Rattus norvegicus Grhpr, Glyoxylate reductase/hydroxypyruvate reductase

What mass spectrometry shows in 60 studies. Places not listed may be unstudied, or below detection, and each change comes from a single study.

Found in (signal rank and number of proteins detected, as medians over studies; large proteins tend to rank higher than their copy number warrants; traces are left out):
- kidney  no. 230 of 6200 (4 studies, 180 to 300)
- liver  no. 210 of 3500 (9 studies, middle half 180 to 230)
- kidney tubules  no. 340 of 5900 (1 study)
- primary hepatocytes  no. 320 of 2200 (1 study)
- submandibular gland  no. 480 of 4700 (1 study)
- glomerulus  no. 730 of 6200 (1 study)
- skeletal muscle  no. 660 of 3400 (1 study)
- plantaris muscle  no. 380 of 1100 (1 study)
- urine  no. 530 of 1900 (1 study)
- ependymal cells  no. 410 of 1100 (1 study)
- tibialis anterior muscle  no. 320 of 640 (1 study)
- cerebellar white matter  no. 1100 of 4900 (1 study)
- prostate  no. 1000 of 3900 (1 study)
- testis  no. 1100 of 4400 (2 studies, 980 to 1300)
- cerebellum molecular layer  no. 1300 of 5100 (1 study)
- PC12 cells  no. 1300 of 3700 (2 studies, 440 to 2100)
- cultured neuronal cells  no. 1800 of 6300 (1 study)
- trigeminal ganglion  no. 1800 of 4800 (1 study)
- NR8383 cells  no. 2000 of 6000 (1 study)
- ovary  no. 1300 of 2400 (1 study)
- INS-1E cells  no. 2800 of 10000 (1 study)
- medial amygdala  no. 1900 of 4500 (1 study)
- Sertoli cells  no. 1900 of 4400 (1 study)
- brain  no. 1800 of 3900 (3 studies, 1600 to 1900)
- spermatocytes  no. 1900 of 4300 (1 study)
- right ventricle  no. 2200 of 5300 (1 study)
- hippocampus  no. 2000 of 4400 (9 studies, middle half 1600 to 2100)
- lung  no. 2700 of 7600 (2 studies, 1700 to 3600)
- nucleus accumbens  no. 2400 of 5900 (2 studies, 1500 to 3300)
- heart left ventricle  no. 2000 of 3600 (2 studies, 1900 to 2000)
- INS-1 cells  no. 2400 of 5000 (1 study)
- neurointermediate lobe of pituitary  no. 2900 of 7400 (2 studies, 2300 to 3600)
- right atrium  no. 2600 of 5700 (1 study)
- left ventricle  no. 2500 of 5400 (1 study)
- heart primordium  no. 3000 of 7200 (1 study)
- frontal cortex  no. 2700 of 5800 (2 studies, 2400 to 3000)
- spermatids  no. 2300 of 4200 (1 study)
- left atrium  no. 2800 of 5600 (1 study)
- astrocytes  no. 2200 of 3700 (1 study)
- neocortex  no. 2200 of 3300 (1 study)
- heart  no. 2800 of 5400 (4 studies, 1600 to 3900)
- spinal cord  no. 3200 of 6700 (2 studies, 2700 to 3800)
- primitive heart tube  no. 3400 of 7100 (1 study)
- thymus  no. 2700 of 3800 (1 study)
- cortical neurons  no. 3000 of 4700 (1 study)

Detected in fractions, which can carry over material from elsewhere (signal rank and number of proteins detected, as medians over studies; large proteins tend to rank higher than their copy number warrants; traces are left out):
- outer renal cortex, depleted of abundant proteins  no. 120 of 1500 (1 study)
- juxtamedullary renal cortex, depleted of abundant proteins  no. 120 of 1500 (1 study)
- INS-1E cells, cytoplasm  no. 1400 of 6800 (1 study)
- liver, microsomes  no. 1300 of 5400 (1 study)

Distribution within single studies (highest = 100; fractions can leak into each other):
- kidney 100, skeletal muscle 28, testis 18, lung 8
- liver 100, kidney 90, testis 17, brain 12
- fractions of INS-1E cells: cytoplasm 100, whole 38, membranes 7, nucleus 2

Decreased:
- neonatal rat ventricular myocytes in culture; Tbx18 transduction vs GFP transduction: 1.3x (n=5)

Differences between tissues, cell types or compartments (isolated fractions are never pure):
- Rattus norvegicus; brain vs liver: 8.5x lower (n=3)
- Rattus norvegicus INS-1E cells; cytoplasm vs total lysate: 2.1x higher (n=3)
- Rattus norvegicus INS-1E cells; membrane fraction vs total lysate: 6x lower (n=3)
- Rattus norvegicus INS-1E cells; nucleus vs total lysate: 22x lower (n=3)
- Rattus norvegicus; tubules vs glomeruli, after ex vivo perifusion: 3.5x higher (n=3)
- Rattus norvegicus; lung vs kidney: 13x lower (n=4)
- Rattus norvegicus; leg muscle vs kidney: 3.2x lower (n=4)
- Rattus norvegicus; testis vs kidney: 5.3x lower (n=4)
- Rattus norvegicus; testis vs liver: 5.4x lower (n=3)